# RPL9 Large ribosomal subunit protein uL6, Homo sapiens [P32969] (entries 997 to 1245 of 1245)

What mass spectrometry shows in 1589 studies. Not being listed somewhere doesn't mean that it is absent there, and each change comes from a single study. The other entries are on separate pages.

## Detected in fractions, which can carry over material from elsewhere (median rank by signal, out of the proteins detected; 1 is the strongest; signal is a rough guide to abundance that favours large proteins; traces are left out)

* RPE1 cells, DNA-protein cross-links; no. 340 of 2200 (1 study)
* fibroblasts, nucleus; no. 590 of 6600 (1 study)
* fibroblasts, nucleus (Homo sapiens with Murine respirovirus); no. 590 of 6600 (1 study)
* monocyte-derived macrophages, cell surface; no. 220 of 890 (1 study)
* brain, extracellular matrix; no. 260 of 1200 (1 study)
* K562 cells, mitochondria soluble fraction; no. 350 of 2200 (1 study)
* breast fibroblasts, extracellular vesicles; no. 250 of 1100 (1 study)
* HAP1 cells, mitochondria; no. 400 of 2700 (1 study)
* KBM-7 cells, chromatin; no. 430 of 3200 (1 study)
* OE21 cells, culture medium; no. 270 of 1200 (1 study)
* HCT116 cells, nucleoli; no. 240 of 970 (1 study)
* liver, low-speed pellet; no. 460 of 3600 (1 study)
* trophectoderm stem cells, extracellular vesicles; no. 370 of 2300 (1 study)
* lung fibroblasts, extracellular matrix; no. 230 of 850 (1 study)
* MOLM-14 cells, extracellular vesicles; no. 420 of 2800 (1 study)
* MIA PaCa-2 cells, membranes; no. 380 of 2300 (1 study)
* BJ fibroblasts, protein aggregates; no. 310 of 1500 (1 study)
* coronary artery endothelial cells, nucleus; no. 270 of 1200 (1 study)
* SH-SY5Y cells, cell surface; no. 390 of 2300 (1 study)
* MOLM-13 cells, mitochondria; no. 380 of 2100 (1 study)
* endometrial tumor, extracellular vesicles; no. 250 of 900 (1 study)
* NBL-S cells, plasma membrane; no. 580 of 4800 (1 study)
* Jurkat cells, SMA-resistant membranes; no. 320 of 1500 (1 study)
* U2OS cells, chromatin; no. 500 of 3600 (2 studies, 340 to 670)
* neuroblastoma xenograft, plasma membrane; no. 550 of 4300 (1 study)
* K562 cells, lysosomes; no. 520 of 3700 (1 study)
* pancreatic cancer cells, culture medium; no. 310 of 1300 (1 study)
* iPSC-derived astrocytes, extracellular vesicles; no. 520 of 3600 (1 study)
* HEK293T cells, mitochondria; no. 450 of 2800 (3 studies, 210 to 600)
* Jurkat cells, extracellular vesicles; no. 550 of 4100 (2 studies, 200 to 900)
* HEK293 cells, exported nanoparticle-condensate complexes; no. 440 of 2500 (1 study)
* ARPE-19 cells, early endosomes; no. 440 of 2600 (1 study)
* gastric mucus, mucus; no. 270 of 970 (1 study)
* THP-1 cells, culture medium; no. 390 of 2000 (1 study)
* MIHA cells, extracellular vesicles; no. 370 of 1800 (1 study)
* SEM cells, cell surface; no. 430 of 2400 (1 study)
* MCF7 cells, extracellular vesicles; no. 380 of 1800 (2 studies, 220 to 540)
* TOM-1 cells, cell surface; no. 430 of 2300 (1 study)
* HEK293 cells, mitochondria; no. 540 of 3600 (6 studies, 180 to 770)
* MCF10A cells, extracellular vesicles; no. 410 of 2100 (1 study)
* IMR-90 cells, lysosomes; no. 330 of 1300 (1 study)
* K562 cells, extracellular vesicles; no. 310 of 1200 (1 study)
* OMM2.5 cells, extracellular vesicles; no. 360 of 1600 (1 study)
* A549 cells, late endosomes (Homo sapiens with Influenza A virus); no. 780 of 7200 (1 study)
* K562 cells, mitochondria insoluble fraction; no. 480 of 2700 (1 study)
* KM12L4a cells, culture medium; no. 490 of 2700 (1 study)
* Huh7 cells, nucleus; no. 610 of 4200 (1 study)
* CD4+ T cells, extracellular vesicles; no. 300 of 1000 (1 study)
* U2OS cells, SDS-insoluble fraction; no. 300 of 1000 (1 study)
* virions (Human betaherpesvirus 5 with Homo sapiens); no. 460 of 2300 (2 studies, 380 to 540)
* HIPEC cells, extracellular vesicles (Homo sapiens with Human betaherpesvirus 5); no. 460 of 2300 (1 study)
* ascites, extracellular vesicles; no. 370 of 1500 (1 study)
* REH cells, nucleus; no. 360 of 1400 (1 study)
* vascular smooth muscle cells, extracellular vesicles; no. 610 of 3900 (1 study)
* HL-60 cells, SMA-resistant membranes; no. 360 of 1400 (1 study)
* foreskin fibroblasts, nucleus; no. 660 of 4500 (1 study)
* pancreatic cancer stem cells, culture medium; no. 370 of 1400 (1 study)
* HAP1 cells, nucleus; no. 480 of 2400 (1 study)
* HL-60 cells, nucleus; no. 360 of 1300 (1 study)
* LAPC-4 cells, extracellular vesicles; no. 760 of 5600 (1 study)
* Expi293F cells, extracellular vesicles; no. 550 of 2900 (1 study)
* MDA-MB-231 cells, extracellular vesicles; no. 460 of 2000 (4 studies, 290 to 530)
* Caco-2 cells, culture medium; no. 480 of 2000 (1 study)
* skin, cellular extract; no. 420 of 1500 (1 study)
* Huh7 cells, cytoplasm; no. 870 of 5700 (1 study)
* REH cells, cell surface; no. 550 of 2300 (1 study)
* HIPEC cells, extracellular vesicles; no. 550 of 2200 (1 study)
* PC-3 cells, extracellular vesicles; no. 700 of 3600 (1 study)
* SH-SY5Y cells, mitochondria; no. 640 of 3000 (1 study)
* SUP-B15 cells, cell surface; no. 570 of 2300 (1 study)
* HUVEC, extracellular matrix deposit; no. 480 of 1700 (1 study)
* HEK293T cells, culture medium; no. 460 of 1600 (1 study)
* LNCaP cells, extracellular vesicles; no. 730 of 3800 (1 study)
* fetal cortex cerebroids, cellular CHAPS-soluble fraction; no. 620 of 2700 (1 study)
* iPSC-derived cortical neurons, insoluble fraction; no. 680 of 3200 (1 study)
* U937 cells, culture medium; no. 550 of 2100 (1 study)
* SU-DHL-5 cells, chromatin; no. 700 of 3400 (1 study)
* pancreatic stellate cells, culture medium; no. 560 of 2100 (1 study)
* SHEP21N cells, membranes; no. 690 of 3200 (1 study)
* naive pluripotent stem cells, chromatin; no. 920 of 5600 (1 study)
* angular gyrus, Sarkosyl-soluble fraction; no. 790 of 4000 (1 study)
* K562 cells, NP-40-soluble fraction; no. 920 of 5400 (1 study)
* HEK293 cells, soluble fraction; no. 840 of 4300 (1 study)
* HEK293 cells, chromatin; no. 870 of 4500 (1 study)
* ARPE-19 cells, late endosomes; no. 640 of 2400 (1 study)
* HT-29 cells, extracellular vesicles; no. 640 of 2300 (1 study)
* Man-13 embryonic stem cells, culture medium; no. 650 of 2300 (1 study)
* spinal cord, synaptoneurosomes; no. 1000 of 5500 (1 study)
* K562 cells, mitochondria; no. 770 of 3100 (1 study)
* NCI-H358 cells in decellularized lung scaffold, extracellular matrix extract (Homo sapiens with Rattus norvegicus); no. 820 of 3000 (1 study)
* K562 cells, lysosomal insoluble fraction; no. 900 of 3600 (1 study)
* PC-3 cells, membranes; no. 1000 of 4600 (1 study)
* retinal pigment epithelium, mitochondria-enriched fraction; no. 1000 of 4100 (1 study)
* fibroblasts, cytosol; no. 1300 of 6100 (1 study)
* metastatic melanoma tissue, extracellular vesicles; no. 1300 of 6000 (1 study)
* fibroblasts, cytosol (Homo sapiens with Murine respirovirus); no. 1300 of 5900 (1 study)
* pancreatic cancer cell lines, culture medium; no. 1100 of 4100 (1 study)
* colorectal cancer cell lines, culture medium; no. 1200 of 4100 (1 study)
* cerebral cortex, synaptoneurosomes; no. 1600 of 5400 (1 study)
* angular gyrus, sarkosyl-insoluble fraction; no. 1900 of 7500 (1 study)

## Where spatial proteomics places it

* ribosome; Flp-In 293 cells, U2OS cells, SGBS adipocytes, THP-1 cells, iNeurons, CFBE41o- cells

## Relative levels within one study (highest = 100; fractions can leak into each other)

* thyroid cancer cells 100, pleura cancer cell lines 79, kidney cancer cell lines 75, soft tissue cancer cell lines 75, down to endometrium cancer cell lines 44
* hepatocytes 100, liver sinusoidal endothelial cells 69, hepatic stellate cells 65, Kupffer cells 27
* RKO cells 100, induced pluripotent stem cells 65, HT-29 cells 51
* BEL-1 cells cell surface 100, KOPN-8 cells cell surface 97, BV-173 cells cell surface 77, EBV B lymphoblastoid cells cell surface 71, down to SUP-B15 cells cell surface 27
* stromal vascular fraction 100, white adipose tissue 99, adipocytes 40
* AsPC-1 cells 100, SW1990 cells 99, HPAC cells 98, Panc 10.05 cells 89, down to MIA PaCa-2 cells 36
* pancreatic stellate cells 100, PANC-1 and stellate cell co-culture 25, PANC-1 cells 17
* pancreatic stellate cells 100, PANC-1 cells 40, PANC-1 and stellate cell co-culture 37
* ES-2 cells 100, IGROV1 cells 86, JHOC-5 cells 80, A2780 cells 75, down to CaOV3 cells 38
* bone marrow reticulocytes 100, reticulocytes 4
* fractions of HEK293T cells: microsomes 100, REEP5-positive ER membrane vesicles 41, whole 36
* fractions of HEK293T cells: microsomes 100, SEC61b-positive ER membrane vesicles 30, whole 21

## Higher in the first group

* human 22Rv1 prostate cancer cells; PeS-9 (4 µM, 48 h) vs DMSO vehicle: 1.5-fold (n=3)
* primary B cells isolated from human peripheral blood and cultured; EBV infection (2 days) vs uninfected: 1.6-fold (n=3)
* primary B cells isolated from human peripheral blood and cultured; EBV infection (4 days) vs uninfected: 1.6-fold (n=3)
* primary B cells isolated from human peripheral blood and cultured; EBV infection (7 days) vs uninfected: 1.5-fold (n=3)
* primary B cells isolated from human peripheral blood and cultured; EBV infection (14 days) vs uninfected: 1.5-fold (n=3)
* primary B cells isolated from human peripheral blood and cultured; EBV infection (28 days) vs uninfected: 1.5-fold (n=3)
* human bone marrow reticulocytes vs human circulating reticulocytes isolated from peripheral blood; bone marrow (immature) reticulocytes vs circulating reticulocytes: 19-fold (n=4)
* surgically resected breast tissue from patients with triple-negative breast cancer; triple-negative breast tumor vs matched adjacent non-tumor tissue: 1.5-fold (n=9)
* human BxPC-3 pancreatic ductal adenocarcinoma cells; RS-35d (20 µM, 24 h) vs DMSO vehicle: 1.5-fold (n=3)
* primary chronic lymphocytic leukemia B cells from peripheral blood of patients, cultured ex vivo; 48 h after BCR stimulation vs before stimulation: 2.5-fold (n=6)
* primary chronic lymphocytic leukemia B cells from peripheral blood of patients, cultured ex vivo; 96 h after BCR stimulation vs before stimulation: 2.8-fold (n=6)
* extracellular vesicles isolated from the interstitium of human colon tissue; colon tumour vs non-tumour mucosa: 3.5-fold (n=10)
* urea-soluble insoluble fraction of human HEK293 cells transfected with huntingtin exon 1 constructs; Httex1 72Q vs Httex1 16Q: 2.4-fold (n=3)
* AIFM1 complex size-exclusion fractions (100-200 kDa) of lysates from human HEK293T cells; AIFM1 knockout vs wild type: 1.8-fold (n=4)
* immature hepatocytes (day 16 of differentiation) derived from human embryonic stem cells; HNF4A DNA-binding domain deletion vs wild type, at day 16: 2.4-fold (n=4)
* day-12 induced neurons derived from human H9 embryonic stem cells; ATG12 knockout vs wild type: 1.5-fold (n=3)
* infrarenal abdominal aorta tissue from human adults; aneurysm tissue without thrombus vs control aorta: 1.6-fold (n=5)
* small extracellular vesicles from the supernatant of human iPSC-derived astrocytes; JC polyomavirus infection (day 14) vs mock infection: 1.7-fold (n=4)
* small extracellular vesicles from the supernatant of human iPSC-derived astrocytes; JC polyomavirus infection (day 21) vs mock infection: 1.8-fold (n=4)
* NP-40-soluble proteins of human K562 cells; heat shock (2 h recovery) vs mock shock: 1.3-fold (n=3)
* human LM3 hepatocellular carcinoma cells; MALAT1 knockdown vs negative control: 1.6-fold (n=3)
* membrane proteins from human lung adenocarcinoma cell lines; CL1-5 cell line vs CL1-0 cell line: 2-fold (n=3)
* airway cells laser-microdissected from human lung tissue sections; fibrotic honeycomb airways vs non-fibrotic control airways: 1.7-fold (n=6)
* laser-microdissected cells from FFPE lymph node tissue of a patient with composite lymphoma; classical Hodgkin lymphoma cells vs small lymphocytic lymphoma cells: 2.1-fold (n=4, technical repeats)
* WHO grade I meningioma tumour tissue from patients; formalin-fixed paraffin-embedded vs fresh frozen preservation: 2.2-fold (n=8)
* immortalized human skeletal muscle cells (7304.1 line) in differentiation medium; USP18 knockdown vs control siRNA, both in differentiation medium: 2.4-fold (n=3)
* human induced pluripotent stem cell-derived retinal pigment epithelium monolayers; 48 h after enzymatic dissociation vs undissociated monolayer: 1.4-fold (n=3)
* full-thickness skin biopsies from leg wounds of healthy older adults; 7 days after wounding vs 1 day after wounding: 1.4-fold (n=14)
* XRNAX interphase extracts from KSHV-infected human TREx-BCBL1-RTA cells; lytic reactivation vs latent, both UV-crosslinked: 2.2-fold (n=2)

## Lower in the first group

* sorted CD14++CD16- classical blood monocytes of adults; ARDS vs healthy control: 2.3-fold (n=4)
* brain organoids derived from human induced pluripotent stem cells; prototypic OROV BeAn infection vs mock: 2.4-fold (n=3)
* brain organoids derived from human induced pluripotent stem cells; novel reassortant OROV infection vs mock: 2.1-fold (n=3)
* chronically stimulated human primary CD8+ T cells expanded in culture; TWS119 (7 µmol/L) vs DMSO: 4.1-fold (n=3)
* human cerebral organoids derived from stem cells; day 25 vs day 0 of differentiation: 1.4-fold (n=4)
* human cerebral organoids derived from stem cells; day 43 vs day 0 of differentiation: 1.5-fold (n=4)
* human cerebral organoids derived from stem cells; day 70 vs day 0 of differentiation: 1.6-fold (n=4)
* human cerebral organoids derived from stem cells; day 120 vs day 0 of differentiation: 1.7-fold (n=4)
* 10-week cortical organoids differentiated from human induced pluripotent stem cells vs human induced pluripotent stem cells (UCLiOO017-A-1 line); cortical organoids (IDMA medium) vs undifferentiated iPSCs: 3.5-fold (n=3)
* 10-week cortical organoids differentiated from human induced pluripotent stem cells vs human induced pluripotent stem cells (UCLiOO017-A-1 line); cortical organoids (BrainPhys medium) vs undifferentiated iPSCs: 3.9-fold (n=3)
* cultured human cells; FBL knockdown vs scrambled control, 96 h: 1.4-fold (n=3)
* human neural stem cells differentiated in culture for 14 days vs human neural stem cells in culture; 14 days of differentiation (PBS) vs undifferentiated: 2.1-fold (n=3)
* human neocortex-derived neuroepithelial stem cell cultures; 30 days of differentiation vs undifferentiated stem cells: 1.6-fold (n=3)
* human neocortex-derived neuroepithelial stem cell cultures; 60 days of differentiation vs undifferentiated stem cells: 1.5-fold (n=3)
* human neocortex-derived neuroepithelial stem cell cultures; 90 days of differentiation vs undifferentiated stem cells: 1.6-fold (n=3)
* microdissected parenchymal regions of pancreas from pancreatic ductal adenocarcinoma patients; neoplastic parenchyma vs histologically healthy acinar parenchyma: 4.6-fold (n=9)
* human HaCaT keratinocyte cell line; UVA irradiation (24 h) vs unirradiated: 1.6-fold (n=5)
* crude chromatin fraction of human HEK293 cells; heat shock vs control: 1.8-fold (n=3)
* human HEK293T cells; chronic heat stress 39 °C for 4 days vs 37 °C, wild type: 1.6-fold (n=3)
* human HEK293T cells; chronic heat stress 39 °C for 4 days vs 37 °C, Hsp90α knockout: 1.6-fold (n=3)
* human HEK293T cells; chronic heat stress 39 °C for 4 days vs 37 °C, Hsp90β knockout: 1.5-fold (n=3)
* human hematopoietic stem cells cultured ex vivo; day 11 vs day 7 of culture: 1.7-fold (n=4)
* human induced pluripotent stem cells undergoing hepatogenic differentiation; day 12 of hepatogenic differentiation vs day 0 undifferentiated: 2.1-fold (n=4)
* human induced pluripotent stem cells undergoing hepatogenic differentiation; day 12 of HC3X differentiation vs day 0 undifferentiated: 2.1-fold (n=4)
* human induced pluripotent stem cells undergoing hepatogenic differentiation; day 20 of HC3X differentiation vs day 0 undifferentiated: 2.1-fold (n=4)
* human HMC3 microglial cells; Torin2 (24 h) vs DMSO: 1.6-fold (n=3)
* secreted proteins in serum-free conditioned medium of human HS-5 bone marrow stromal cells; LYN knockout vs wild type: quantified only in LYN WT (n=3)
* human imBMEP-A immortalized bone marrow erythroid progenitor cells; day 7 vs day 0 of differentiation: 2.9-fold (n=8)
* induced hepatocytes differentiated from human iPSCs in culture vs human induced pluripotent stem cells; induced hepatocytes vs iPSCs, both control: 1.6-fold (n=5)
* human hiPSC-derived Ngn2-induced neurons vs human hiPSCs; Ngn2-induced neurons (18 days) vs hiPSCs: 3.3-fold (n=2)
* human iPSC-derived NGN2-induced glutamatergic neurons; differentiation time point 10 vs time point 1: 2-fold (n=2)
* H9 human embryonic stem cells differentiating into induced neurons by NGN2 induction; day 1 vs day 0 of neuronal differentiation: 1.5-fold (n=2)
* H9 human embryonic stem cells differentiating into induced neurons by NGN2 induction; day 2 vs day 0 of neuronal differentiation: 1.9-fold (n=2)
* H9 human embryonic stem cells differentiating into induced neurons by NGN2 induction; day 4 vs day 0 of neuronal differentiation: 2.4-fold (n=2)
* H9 human embryonic stem cells differentiating into induced neurons by NGN2 induction; day 6 vs day 0 of neuronal differentiation: 2.7-fold (n=2); this study has 2 more such comparisons
* human iPSC-derived NGN2-induced glial-free excitatory neurons (igNeurons) differentiated from iPSCs; 9 days of differentiation vs undifferentiated iPSCs: 3.4-fold (n=3)
* human iPSC-derived NGN2-induced glial-free excitatory neurons (igNeurons) differentiated from iPSCs; day 40 neurons vs undifferentiated iPSCs: 5.1-fold (n=3)
* human iPSC-derived cells carrying doxycycline-inducible NGN2, cultured feeder-free; day 7 of neuronal induction vs undifferentiated iPSCs: 2-fold (n=3)
* human iPSC-derived cells carrying doxycycline-inducible NGN2, cultured feeder-free; day 14 of neuronal induction vs undifferentiated iPSCs: 1.8-fold (n=3)
* human KOLF2.1J iPSCs differentiated into neurons in culture; day 7 of neuronal differentiation vs undifferentiated iPSCs: 1.7-fold (n=5)
* human KOLF2.1J iPSCs differentiated into neurons in culture; day 10 of neuronal differentiation vs undifferentiated iPSCs: 1.7-fold (n=5)
* human KOLF2.1J iPSCs differentiated into neurons in culture; day 14 of neuronal differentiation vs undifferentiated iPSCs: 1.9-fold (n=5)
* human KOLF2.1J iPSCs differentiated into neurons in culture; day 21 of neuronal differentiation vs undifferentiated iPSCs: 2-fold (n=5)
* human KOLF2.1J iPSCs differentiated into neurons in culture; day 28 of neuronal differentiation vs undifferentiated iPSCs: 2.2-fold (n=5)
* human Ff-I01 iPSCs differentiated into hepatocyte-like cells in 2D culture; day 7 of differentiation vs day 0 iPSCs: 1.4-fold (n=3)
* human Ff-I01 iPSCs differentiated into hepatocyte-like cells in 2D culture; day 13 of differentiation vs day 0 iPSCs: 1.4-fold (n=3)
* human K562 cells with SNORD91A gene inactivated; PMA vs untreated, in SNORD91A-inactivated cells: 1.5-fold (n=4)
* culture medium of human kidney PDGFRβ+ mesenchymal cells; TGF-β1 (72 h) vs untreated: 1.4-fold (n=3)
* immortalized human KM155C25 skeletal muscle satellite cells; differentiation day 4 (96 h) vs proliferating myoblasts (day -1): 1.3-fold (n=3)
* human LUHMES cells differentiated towards neurons in culture; day 15 of differentiation vs day 0, wild type: 2.5-fold (n=3)
* human MCF-7 breast cancer cells FACS-sorted from 3D spheroids; co-culture with neural progenitor cells vs spheroids alone: 1.3-fold (n=4)
* human MDA-MB-231 breast cancer cells; palbociclib (7 days) vs DMSO, in serum-containing medium: 1.6-fold (n=2)
* serum-free culture medium of human MDA-MB-231 breast cancer cells; palbociclib (7 days) vs DMSO: 1.3-fold (n=3)
* extracellular vesicles secreted by human MOLM-14 acute myeloid leukemia cells; 10 nM crenolanib plus 50 nM HPI-1 vs DMSO control: 1.3-fold (n=3)
* human iPSC-derived patterned motor neurons; differentiation time point 10 vs time point 1: 2.7-fold (n=2)
* immortalized human skeletal muscle cells (7304.1 line) in differentiation medium vs immortalized human skeletal muscle cells (7304.1 line) in proliferation medium; differentiation medium vs proliferation medium: 2.9-fold (n=3)
* 3D neural stem cell spheroids derived from human SBAD2 iPSCs by neural induction vs human SBAD2 induced pluripotent stem cells; day 21 neural stem cells vs day 0 iPSCs: 2-fold (n=5)
* formalin-fixed paraffin-embedded pancreas tissue from people; acinar cell carcinoma vs normal: 2.2-fold (n=9)
* formalin-fixed paraffin-embedded pancreas tissue from people; pancreatoblastoma vs normal: 2-fold (n=9)
* formalin-fixed paraffin-embedded pancreas tissue from people; pancreatic ductal adenocarcinoma vs normal: 3.4-fold (n=9)
* human PaTu-8902 pancreatic cancer cells; 5 uM brequinar (24 h) vs DMSO: 1.6-fold (n=3)
* human PaTu-8902 pancreatic cancer cells; 500 nM brequinar (7 days) vs DMSO: 1.6-fold (n=3)
* human PaTu-8902 pancreatic cancer cells; 5 uM brequinar (7 days) vs DMSO: 2.4-fold (n=3)
* human PaTu-8988T pancreatic cancer cells; 5 uM brequinar (24 h) vs DMSO: 1.5-fold (n=3)
* human ReNcell neural stem cells differentiated into neurons; day 8 vs day 0 of neuronal induction, 2D culture: 1.5-fold (n=2)
* human ReNcell neural stem cells differentiated into neurons; day 18 vs day 0 of neuronal induction, 2D culture: 1.4-fold (n=2)
* human SH-SY5Y neuroblastoma cells; differentiated vs undifferentiated, wild type: 1.8-fold (n=3)
* human SH-SY5Y neuroblastoma cells infected with Trypanosoma cruzi; ST8Sia2 siRNA silencing vs transfection reagent alone, both infected with T. cruzi: 2.5-fold (n=3)
* human SKOV3-IP1 ovarian cancer cells; 500 nM decitabine vs untreated: 2-fold (n=3)
* sonicate fluid from arthroplasty components removed at revision surgery from people; periprosthetic joint infection vs non-infectious arthroplasty failure: 1.8-fold (n=24)
* patient-derived SU-DIPGXIII diffuse midline glioma cells; FB23-2 (8 µM, 24 h) vs DMSO: 1.5-fold (n=3)
* human SW620 colorectal cancer cells; oxaliplatin vs untreated, both with scramble siRNA: 3.7-fold (n=3)
* human SW620 colorectal cancer cells; oxaliplatin vs untreated, both with OGT knockdown: 2.6-fold (n=3)
* formalin-fixed paraffin-embedded testis biopsies from men with azoospermia; Sertoli cell only syndrome vs obstructive azoospermia with normal spermatogenesis: 1.5-fold (n=9)
* extracellular vesicles from human U266 multiple myeloma cells vs extracellular vesicles from human MM.1s multiple myeloma cells; U266 EVs vs MM.1s EVs: 1.7-fold (n=3)
* decalcified lumbar vertebral cancellous bone from human cadavers; osteoblastic vs osteolytic prostate cancer bone metastasis: 1.4-fold (n=14)
* human WI-38 fibroblast cells; aging vs control: 1.4-fold

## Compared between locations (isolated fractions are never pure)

* Homo sapiens A549 cells; late vs early endosomes, infected without amphotericin B: 1.7-fold lower (n=3)
* Homo sapiens; primary adipocytes vs stromal vascular fraction: 2.5-fold lower (n=7)
* Homo sapiens ascites; EV-rich SEC fraction vs bulk protein SEC fraction: 25-fold higher (n=12)
* FACS-sorted T cell populations from peripheral blood of healthy adult volunteers; MAIT cells vs non-MAIT CD8+ T cells: 1.7-fold higher (n=3)
* Homo sapiens CD4+ T cells; nucleus vs cytosol, resting cells: 1.7-fold lower (n=3)
* Homo sapiens CD4+ T cells; membrane/organelle fraction vs cytosol, resting cells: 2.1-fold lower (n=3)
* cortical brain tissue of healthy adult humans; isolated cerebral vessels vs bulk cortical tissue: 2-fold higher (n=4)
* Homo sapiens cultured cells; nucleus vs cytoplasm in mock-infected cells: 2.7-fold higher (n=4)
* conditioned medium of human DiFi colorectal cancer cells; exomeres vs extracellular vesicle pellet, 2D culture: 3.8-fold lower (n=3)
* conditioned medium of human DiFi colorectal cancer cells; supermeres vs extracellular vesicle pellet, 2D culture: quantified only in EV pellet 2D (n=3)
* conditioned medium of human DiFi colorectal cancer cells; exomeres vs extracellular vesicle pellet, 3D culture: 3.9-fold lower (n=3)
* conditioned medium of human DiFi colorectal cancer cells; supermeres vs extracellular vesicle pellet, 3D culture: quantified only in EV pellet 3D (n=3)
* laser-capture microdissected formalin-fixed lung tissue from humans; fibroblastic foci vs IPF alveoli: 2.3-fold higher (n=12)
* FFPE IDH-wild-type glioblastoma tissue sections; red HAVOC partition vs bulk section: 1.5-fold higher (n=3)
* FFPE IDH-wild-type glioblastoma tissue sections; yellow vs red HAVOC partition: 1.7-fold lower (n=3)
* Homo sapiens HEK293F cells; nuclear fraction vs cytoplasmic fraction: 2.4-fold lower (n=4)
* human HEK293T cells expressing cleavable epitope-tagged REEP5; microsomes vs cell lysate: 2.7-fold higher (n=3)
* human HEK293T cells expressing cleavable epitope-tagged SEC61b; microsomes vs cell lysate: 4.5-fold higher (n=3)
* Homo sapiens; KURAMOCHI vs CAOV3 cells: 1.9-fold higher (n=6)
* Homo sapiens; low-density vs normal-density neutrophils, both from G-CSF-treated donors: 3.2-fold higher (n=6)
* Homo sapiens; islets vs exocrine tissue, non-pregnant: 3-fold lower (n=6)
* Homo sapiens; stroma vs tumor epithelium: 1.7-fold lower (n=15)
* Homo sapiens; RKO cells vs iPSCs: 1.5-fold higher (n=3)
* formalin-fixed paraffin-embedded mid-gestation human fetal brain tissue (14-16 gestational weeks); spinal cord vs cerebral cortex: 1.9-fold lower (n=6)
* human SW480 colorectal cancer cells; small extracellular vesicles vs cell lysate: 5.4-fold lower (n=3)
* human SW480 colorectal cancer cells; large extracellular vesicles vs cell lysate: 4.3-fold lower (n=3)
* human SW620 colorectal cancer cells; small extracellular vesicles vs cell lysate: 41-fold lower (n=3)
* human SW620 colorectal cancer cells; large extracellular vesicles vs cell lysate: 6.2-fold lower (n=3)

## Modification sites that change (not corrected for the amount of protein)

* K28 GlyGly(K) remnant of ubiquitin and ISG15 conjugation (P32969): lipid droplets isolated from oleic acid-treated, Mycobacterium tuberculosis-infected human THP-1 macrophages; ISG15 knockdown vs control: 1.7-fold lower (n=3)
* T33 phosphorylation (P32969): human MM.1S multiple myeloma cells; 18 nM carfilzomib (24 h) vs DMSO: 8.3-fold higher (n=3)